== Tb927.9.5730 (nucleosome assembly protein-like protein), Trypanosoma brucei ==

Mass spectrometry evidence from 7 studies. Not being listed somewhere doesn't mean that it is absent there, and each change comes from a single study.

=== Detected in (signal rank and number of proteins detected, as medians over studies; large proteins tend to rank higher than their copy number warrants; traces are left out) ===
- bloodstream form — no. 440 of 3900 (1 study)
- cultured cells — no. 480 of 3700 (4 studies, 210 to 690)

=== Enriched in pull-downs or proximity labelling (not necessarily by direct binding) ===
- streptavidin pull-downs of biotinylated proteins from Trypanosoma brucei bloodstream-form cells; PABP1-TurboID pull-down vs untagged wild-type control: quantified only in PABP1 bait (n=3)
- streptavidin pull-downs from procyclic Trypanosoma brucei cells; ALPH1-TurboID (endogenous) vs parental cells without TurboID: quantified only in ALPH1 endogenous (n=2)
- streptavidin pull-downs from procyclic Trypanosoma brucei cells; CMGC kinase-TurboID vs parental cells without TurboID: quantified only in CMGC kinase bait (n=3)